## BCD1 Box C/D snoRNA protein 1, Saccharomyces cerevisiae

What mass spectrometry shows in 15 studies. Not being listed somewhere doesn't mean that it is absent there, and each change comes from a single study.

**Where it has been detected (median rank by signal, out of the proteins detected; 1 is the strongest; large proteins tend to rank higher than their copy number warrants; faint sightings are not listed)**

  cultured cells | no. 2600 of 4000 (12 studies, middle half 2300 to 2700)

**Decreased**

  2 ug/ml tunicamycin (3 h) vs untreated — whole-cell homogenate of Saccharomyces cerevisiae (strain SSY122) cells grown in SCD medium — quantified only in untreated (n=3)

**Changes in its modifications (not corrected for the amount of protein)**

  S216 phosphorylation (P38772): rapamycin for 1 h vs untreated, in npr1 deletion cells — Saccharomyces cerevisiae cells grown in synthetic dextrose complete medium — 4.9x lower (n=3)
  S216 phosphorylation (P38772): nitrogen starvation vs exponential growth, wild type — Saccharomyces cerevisiae wild-type cells grown in synthetic dextrose complete medium — 2.6x lower (n=6)
  S330 phosphorylation (P38772): 8 days of starvation vs exponential growth, both untreated — Saccharomyces cerevisiae cells grown in SD medium — 2.2x lower (n=3)